## Bordetella pertussis ispH – 4-hydroxy-3-methylbut-2-enyl diphosphate reductase

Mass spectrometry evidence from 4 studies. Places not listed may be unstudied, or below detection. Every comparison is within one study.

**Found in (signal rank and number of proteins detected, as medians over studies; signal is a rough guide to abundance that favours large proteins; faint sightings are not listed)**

cultured cells; rank 390 of 1500 (3 studies, 370 to 1400)

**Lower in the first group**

Bordetella pertussis Tohama I cultured in Steiner-Scholte medium; hfq deletion vs wild type, both in iron-depleted medium: quantified only in WT iron-depleted (n=4)
Bordetella pertussis Tohama I cultured in Steiner-Scholte medium; iron-depleted vs iron-replete medium, wild type: 2-fold (n=4)
Bordetella pertussis Tohama I cultured in Steiner-Scholte medium; iron-depleted vs iron-replete medium, hfq mutant: quantified only in hfq mutant iron-replete (n=4)